GLYMA_15G089000 – GDSL esterase/lipase, Glycine max [C6T9R1]

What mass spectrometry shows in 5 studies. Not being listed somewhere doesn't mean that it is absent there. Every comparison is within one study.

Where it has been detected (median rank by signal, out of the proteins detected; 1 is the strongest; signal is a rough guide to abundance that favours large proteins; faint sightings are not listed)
leaf [rank 420 of 1800 (4 studies, 150 to 590)]
leaf (Glycine max with Tetranychus urticae) [rank 500 of 840 (1 study)]
root [rank 2800 of 5500 (1 study)]

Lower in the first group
leaves of soybean plants (Glycine max); Tetranychus urticae infestation (21 days) vs not infested: 6.7x (n=3)